== Homo sapiens RPS15, Small ribosomal subunit protein uS19 [P62841] (entries 1 to 258 of 1034) ==

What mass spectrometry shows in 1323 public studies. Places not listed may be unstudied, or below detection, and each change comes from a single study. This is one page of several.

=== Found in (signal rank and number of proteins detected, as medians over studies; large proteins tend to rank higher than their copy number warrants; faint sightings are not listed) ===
- SCaBER cells [#41 of 5400 (1 study)]
- NCI-H292 cells [#80 of 6000 (1 study)]
- Flp-In 293 cells [#100 of 7700 (1 study)]
- HEK293 Flp-In cells [#120 of 8400 (1 study)]
- circulating osteoprogenitor cells [#80 of 2900 (1 study)]
- C3A cells [#92 of 3400 (1 study)]
- Huh7 cells (Homo sapiens with Dengue virus) [#68 of 1800 (1 study)]
- Huh7 xenograft tumor (Homo sapiens with Mus musculus) [#120 of 4400 (1 study)]
- adipose-derived stem cells [#100 of 3100 (1 study)]
- Huh7 cells (Homo sapiens with Zika virus) [#91 of 1800 (1 study)]
- HEL cells [#160 of 5500 (1 study)]
- MFM223 and MDA-MB-231 cells [#190 of 6900 (1 study)]
- A549-ACE2 cells (Homo sapiens with Severe acute respiratory syndrome-related coronavirus) [#180 of 5700 (1 study)]
- SK-MEL-147 cells [#220 of 8000 (1 study)]
- Flp-In T-REx 293 cells [#230 of 8300 (1 study)]
- BLM cells [#240 of 7700 (1 study)]
- prostate cancer organoids [#230 of 7100 (1 study)]
- differentiated SH-SY5Y cells [#99 of 1300 (1 study)]
- SK-MEL-239 cells [#200 of 4700 (1 study)]
- aortic smooth muscle cells [#210 of 5300 (1 study)]
- NLF cells [#180 of 3600 (1 study)]
- cytotrophoblast progenitor cells [#160 of 2900 (1 study)]
- intestinal epithelial cell monolayers [#220 of 5500 (1 study)]
- hematopoietic stem cells [#180 of 3500 (1 study)]
- ERα-CALUX cells [#210 of 4700 (1 study)]
- OVCAR-8 cells [#240 of 6000 (3 studies, 150 to 620)]
- skin organoid epidermis [#270 of 7100 (1 study)]
- MelJuSo cells [#230 of 5000 (2 studies, 57 to 400)]
- H9 embryonic stem cells [#220 of 4600 (1 study)]
- GP2d cells [#260 of 6200 (1 study)]
- brain endothelial cells [#320 of 8500 (1 study)]
- colon cancer cells [#270 of 6100 (1 study)]
- BxPC-3 cells [#200 of 3300 (3 studies, 200 to 540)]
- Huh7 cells (Homo sapiens with Poliovirus) [#150 of 1800 (1 study)]
- endothelial colony forming cells [#330 of 8300 (1 study)]
- SK-N-BE(2)-C cells [#250 of 4700 (1 study)]
- LS180 cells [#380 of 11000 (1 study)]
- EBC-1 cells [#260 of 5000 (2 studies, 140 to 370)]
- hESC-derived organoids [#310 of 7200 (1 study)]
- BT40 cells [#250 of 4600 (1 study)]
- SK-MEL-28 cells [#310 of 7000 (2 studies, 300 to 320)]
- HT-1080 cells [#250 of 4600 (4 studies, 180 to 560)]
- HMC3 cells [#340 of 8100 (2 studies, 190 to 480)]
- Huh7 cells [#320 of 7000 (12 studies, middle half 280 to 480)]
- N/TERT keratinocytes [#260 of 4700 (1 study)]
- kidney endothelial cells [#350 of 8500 (1 study)]
- myoblasts (Homo sapiens with Zika virus) [#220 of 3300 (1 study)]
- OCI-AML5 cells [#300 of 5900 (1 study)]
- Huh7 cells (Homo sapiens with MERS coronavirus) [#320 of 6900 (1 study)]
- B-ALL cells [#170 of 1800 (1 study)]
- lymphoma cell lines [#380 of 9100 (1 study)]
- H1975 cells [#220 of 3000 (1 study)]
- liver endothelial cells [#370 of 8400 (1 study)]
- ACH-3P cells [#210 of 2600 (1 study)]
- IMR-90 cells [#350 of 7500 (1 study)]
- lung endothelial cells [#380 of 8500 (1 study)]
- ChiPS4 cells [#260 of 3900 (1 study)]
- cardiac endothelial cells [#380 of 8400 (1 study)]
- NCI-H2030 cells [#310 of 5600 (2 studies, 230 to 390)]
- hepatic progenitor cells [#240 of 3400 (1 study)]
- H460 cells [#290 of 4800 (2 studies, 260 to 320)]
- epithelial cells [#230 of 2900 (1 study)]
- MUTZ-3 cells [#270 of 4200 (1 study)]
- epidermis of skin equivalent [#260 of 3700 (1 study)]
- OPM-2 cells [#400 of 8100 (1 study)]
- umbilical vein endothelial cells [#280 of 4100 (6 studies, 210 to 1000)]
- imBMEP-A cells [#260 of 3500 (1 study)]
- spleen [#250 of 3200 (1 study)]
- A549-ACE2 cells (Homo sapiens with Severe acute respiratory syndrome coronavirus 2) [#340 of 5700 (3 studies, 160 to 2600)]
- blood outgrowth endothelial cells [#410 of 8300 (1 study)]
- QH cells [#270 of 3500 (1 study)]
- SK-MEL-2 cells [#370 of 6600 (1 study)]
- prostate cancer cells [#420 of 8400 (2 studies, 270 to 570)]
- HAP1 cells [#390 of 7000 (12 studies, middle half 200 to 540)]
- stratum corneum [#280 of 3500 (1 study)]
- LP-1 cells [#420 of 8100 (1 study)]
- H1792 cells [#250 of 2900 (1 study)]
- THP-1 cells (Homo sapiens with Semliki Forest virus) [#330 of 4900 (1 study)]
- bone marrow mesenchymal progenitor cells [#280 of 3500 (1 study)]
- Caki-1 cells [#230 of 2200 (3 studies, 220 to 490)]
- naive T cells [#360 of 5400 (1 study)]
- LPS141 cells [#400 of 6600 (1 study)]
- A549-ACE2 cells [#370 of 5700 (3 studies, 230 to 2600)]
- OCI cells [#260 of 2900 (1 study)]
- NBL-S cells [#310 of 3900 (1 study)]
- RCC4 cells [#400 of 6300 (1 study)]
- A549 cells (Homo sapiens with Influenza B virus) [#370 of 5300 (1 study)]
- brain organoids (Homo sapiens with Oropouche virus) [#360 of 5200 (1 study)]
- SK-OV-3 cells [#310 of 3900 (5 studies, 91 to 2600)]
- patient-derived glioblastoma cells [#320 of 4100 (1 study)]
- OCI-AML2 cells [#370 of 5200 (2 studies, 350 to 390)]
- HMEC-1 cells [#300 of 3300 (1 study)]
- MV4-11 cells [#410 of 6300 (6 studies, 96 to 690)]
- hTERT RPE-1 cells [#460 of 7800 (2 studies, 250 to 680)]
- colon goblet cells [#430 of 6800 (1 study)]
- RC-K8 cells [#460 of 7800 (1 study)]
- MEG-01 cells [#450 of 7300 (2 studies, 230 to 670)]
- MO3.13 cells [#230 of 2000 (3 studies, 120 to 730)]
- THP-1 cells (Homo sapiens with Mycobacterium marinum) [#290 of 3100 (1 study)]
- cultured cancer cells [#480 of 8300 (1 study)]
- SK-N-BE(2) cells [#430 of 6600 (2 studies, 430 to 440)]
- A549 cells (Homo sapiens with Human adenovirus C serotype 5) [#400 of 5600 (1 study)]
- melanoma tumor [#280 of 2700 (1 study)]
- A375R cells [#400 of 5600 (1 study)]
- transplanted colon organoids [#370 of 4700 (1 study)]
- Jurkat cells [#420 of 5900 (18 studies, middle half 280 to 780)]
- SNU-387 cells [#430 of 6300 (2 studies, 360 to 500)]
- induced hepatocytes [#420 of 5900 (1 study)]
- kidney tubular epithelial cells [#520 of 9200 (1 study)]
- articular chondrocytes [#470 of 7200 (1 study)]
- enteroids [#440 of 6300 (1 study)]
- SIG-M5 cells [#420 of 5800 (1 study)]
- MM.1S cells [#410 of 5600 (8 studies, middle half 240 to 830)]
- trophectoderm-like cells [#520 of 8600 (1 study)]
- SK-N-BE(2) cells (Homo sapiens with Human alphaherpesvirus 3) [#420 of 5600 (1 study)]
- 1BR3-hTERT cells [#490 of 7400 (1 study)]
- thyroid gland [#360 of 4000 (3 studies, 290 to 710)]
- SD-1 cells [#440 of 5700 (1 study)]
- pancreatic stellate cells [#300 of 2600 (2 studies, 270 to 340)]
- pancreas [#350 of 3600 (6 studies, 170 to 3500)]
- EGI-1 cells [#450 of 5800 (1 study)]
- myoblasts [#310 of 2700 (2 studies, 210 to 400)]
- HMy2.C1R cells [#530 of 7700 (1 study)]
- bronchial epithelial cells (Homo sapiens with Severe acute respiratory syndrome-related coronavirus) [#440 of 5400 (1 study)]
- EOL-1 cells [#460 of 5900 (1 study)]
- CD4+ CAR-T cells [#430 of 5100 (1 study)]
- PLB-985 cells [#470 of 5900 (1 study)]
- NCI-H1650 cells [#350 of 3300 (1 study)]
- HK-2 cells [#420 of 4600 (2 studies, 230 to 620)]
- Mono-Mac-6 cells [#480 of 6000 (1 study)]
- KG-1 cells [#490 of 6000 (1 study)]
- BEAS-2B cells [#450 of 5100 (2 studies, 380 to 520)]
- lung microvascular endothelial cells [#420 of 4600 (1 study)]
- UT-7 cells [#480 of 5900 (1 study)]
- SKOV3-IP1 cells [#500 of 6300 (1 study)]
- HT-29 cells [#530 of 7100 (6 studies, 37 to 1800)]
- OCI-Ly1 cells [#560 of 7900 (1 study)]
- KG-1a cells [#490 of 6000 (1 study)]
- iPSC-derived myoblasts [#480 of 5700 (1 study)]
- HEK293 cells [#490 of 5900 (49 studies, middle half 350 to 750)]
- Ramos cells [#430 of 4500 (5 studies, 130 to 1300)]
- H4 neuroglioma cells [#380 of 3500 (1 study)]
- diffuse intrinsic pontine glioma cells [#330 of 2600 (1 study)]
- HEL92.1.7 cells [#490 of 5800 (1 study)]
- oral squamous cell carcinoma [#440 of 4600 (1 study)]
- glioma stem cells [#550 of 7000 (3 studies, 460 to 1400)]
- bronchial epithelial cells (Homo sapiens with Severe acute respiratory syndrome coronavirus 2) [#480 of 5400 (1 study)]
- AGS cells [#480 of 5300 (3 studies, 390 to 620)]
- pluripotent stem cell-derived neurons [#420 of 4100 (1 study)]
- A375 cells [#500 of 5800 (15 studies, middle half 370 to 580)]
- H1944 cells [#340 of 2700 (1 study)]
- HEK293T cells (Homo sapiens with Severe acute respiratory syndrome coronavirus 2) [#490 of 5200 (1 study)]
- OSU-CLL cells [#200 of 840 (1 study)]
- U251 cells [#550 of 6600 (2 studies, 480 to 620)]
- SCC-25 cells [#390 of 3300 (1 study)]
- pancreatic cancer cell lines [#400 of 3500 (1 study)]
- MM6 cells [#530 of 5900 (1 study)]
- HFF-1 cells (Homo sapiens with Human betaherpesvirus 5) [#490 of 5100 (1 study)]
- A549 cells (Homo sapiens with Influenza A virus) [#640 of 8600 (3 studies, 630 to 990)]
- SKM-1 cells [#530 of 6000 (1 study)]
- HUVEC [#550 of 6300 (6 studies, 340 to 1100)]
- bile duct [#470 of 4600 (1 study)]
- HGEK-16 gingival keratinocytes (Homo sapiens with Aggregatibacter actinomycetemcomitans) [#400 of 3300 (1 study)]
- KM12C cells [#570 of 6800 (1 study)]
- A2780 cells [#540 of 6100 (4 studies, 340 to 3400)]
- frontal lobe [#380 of 3000 (1 study)]
- MOLM-13 cells [#540 of 5800 (3 studies, 460 to 2300)]
- colon organoids [#410 of 3300 (3 studies, 370 to 1800)]
- thymus [#390 of 3100 (1 study)]
- iPSC-derived midbrain progenitor cells [#580 of 6700 (1 study)]
- OVCAR-3 cells [#610 of 7300 (3 studies, 430 to 1100)]
- 1321N1 cells [#740 of 11000 (1 study)]
- SQ20B cells [#400 of 3200 (1 study)]
- U937 cells [#520 of 5400 (6 studies, 410 to 1400)]
- OE33 cells [#480 of 4600 (2 studies, 210 to 760)]
- SK-HEP-1 cells [#430 of 3600 (1 study)]
- HepaRG cells [#340 of 2200 (3 studies, 250 to 660)]
- Calu-3 cells (Homo sapiens with Severe acute respiratory syndrome coronavirus 2) [#620 of 7400 (4 studies, 300 to 1000)]
- WPMY-1 cells [#400 of 3100 (1 study)]
- BJ fibroblasts [#360 of 2500 (1 study)]
- skin tumor [#590 of 6500 (1 study)]
- T-ALL cells [#510 of 4800 (2 studies, 250 to 760)]
- AML blasts [#560 of 5800 (2 studies, 460 to 660)]
- HFF-1 cells [#510 of 4700 (4 studies, 430 to 800)]
- SeAx cells [#440 of 3500 (1 study)]
- KM12 cells [#550 of 5500 (2 studies, 190 to 900)]
- RS4;11 cells [#570 of 5800 (1 study)]
- coronary artery endothelial cells [#410 of 3100 (3 studies, 310 to 1500)]
- HGEK-16 gingival keratinocytes (Homo sapiens with Aggregatibacter aphrophilus with Aggregatibacter actinomycetemcomitans) [#430 of 3300 (1 study)]
- ACHN cells [#440 of 3400 (1 study)]
- LN-18 cells [#360 of 2300 (1 study)]
- SH-SY5Y cells [#630 of 7100 (14 studies, middle half 340 to 1100)]
- SW1463 cells [#700 of 8600 (1 study)]
- MCF10A cells [#510 of 4500 (10 studies, middle half 330 to 720)]
- HK-2 cells (Homo sapiens with Severe acute respiratory syndrome coronavirus 2) [#500 of 4300 (1 study)]
- OV81.2 cells [#640 of 7200 (1 study)]
- memory T cells [#570 of 5500 (1 study)]
- LS174T cells [#530 of 4700 (2 studies, 420 to 630)]
- NALM-6 cells [#690 of 8100 (1 study)]
- gastric cancer cell lines [#660 of 7500 (1 study)]
- Kasumi-1 cells [#520 of 4500 (3 studies, 460 to 1400)]
- JSQ-3 cells [#440 of 3300 (1 study)]
- MDA-MB-468 cells [#580 of 5600 (5 studies, 320 to 2200)]
- bone marrow plasma cells [#540 of 4900 (2 studies, 190 to 900)]
- H4 cells [#560 of 5100 (1 study)]
- liver sinusoidal endothelial cells [#640 of 6800 (1 study)]
- Calu-3 cells [#680 of 7400 (2 studies, 270 to 1100)]
- peripheral blood AML blasts [#580 of 5500 (1 study)]
- Panc-1 cells [#590 of 5600 (8 studies, middle half 520 to 930)]
- dermal fibroblasts [#580 of 5300 (10 studies, middle half 430 to 990)]
- induced pluripotent stem cells [#670 of 7200 (19 studies, middle half 380 to 960)]
- HEK293T cells [#580 of 5200 (47 studies, middle half 350 to 920)]
- valve interstitial cells [#690 of 7600 (1 study)]
- HGEK-16 gingival keratinocytes (Homo sapiens with Aggregatibacter aphrophilus) [#460 of 3300 (1 study)]
- Ishikawa cells [#580 of 5400 (2 studies, 180 to 990)]
- exocrine pancreas parenchyma [#400 of 2500 (1 study)]
- PNT1A cells [#590 of 5300 (1 study)]
- SK-N-SH cells [#460 of 3300 (1 study)]
- Huh-7 Lunet cells [#420 of 2700 (1 study)]
- PC-3 cells [#650 of 6400 (9 studies, middle half 550 to 1200)]
- bronchial epithelial cells [#490 of 3700 (3 studies, 310 to 720)]
- T cells [#530 of 4200 (6 studies, 170 to 1300)]
- intrahepatic cholangiocarcinoma cell lines [#420 of 2700 (1 study)]
- H226 cells [#460 of 3100 (1 study)]
- SW480 cells [#660 of 6500 (9 studies, middle half 520 to 840)]
- aortic endothelial cells [#650 of 6100 (2 studies, 330 to 970)]
- C-28/I2 cells [#510 of 3800 (1 study)]
- organotypic epidermis [#680 of 6700 (1 study)]
- 22Rv1 cells [#600 of 5100 (8 studies, middle half 510 to 1100)]
- ML-2 cells [#640 of 5800 (1 study)]
- MCF-7 cells [#560 of 4400 (34 studies, middle half 420 to 1000)]
- LGG275 astrocytoma cells [#610 of 5300 (1 study)]
- AMO-1 cells [#530 of 3900 (2 studies, 310 to 740)]
- meibomian gland carcinoma cells [#520 of 3800 (1 study)]
- 293T cells [#620 of 5400 (2 studies, 420 to 820)]
- LX-2 cells [#720 of 7300 (2 studies, 580 to 860)]
- RPE1 cells [#470 of 3000 (5 studies, 220 to 1200)]
- CD34+ hematopoietic stem/progenitor cells [#710 of 7000 (1 study)]
- MOLT-16 cells [#490 of 3400 (1 study)]
- OECM-1 cells [#700 of 6700 (1 study)]
- dermal lymphatic endothelial cells [#580 of 4600 (1 study)]
- NB4 cells [#600 of 4900 (2 studies, 500 to 700)]
- pheochromocytoma cells [#520 of 3600 (1 study)]
- H1299 cells [#730 of 7300 (3 studies, 440 to 1400)]
- RD cells [#760 of 7700 (2 studies, 590 to 930)]
- blastocyst [#660 of 5800 (1 study)]
- iPSC-derived cardiac cells [#720 of 6800 (1 study)]
- cancer cell lines [#730 of 6900 (2 studies, 360 to 1100)]
- SET-2 cells [#670 of 5900 (1 study)]
- MD55A3 cells [#770 of 7700 (1 study)]
- SCC61 cells [#500 of 3300 (1 study)]
- DLD-1 cells [#550 of 3800 (9 studies, middle half 420 to 630)]
- HCT116 cells [#630 of 5100 (34 studies, middle half 410 to 1000)]
- HepG2 cells [#700 of 6200 (19 studies, middle half 420 to 1100)]
- KM12SM cells [#720 of 6700 (1 study)]
- H292 cells [#360 of 1700 (1 study)]
- bone marrow mesenchymal stem cells [#570 of 4000 (3 studies, 90 to 1500)]
- ovarian tumor [#770 of 7300 (3 studies, 390 to 1000)]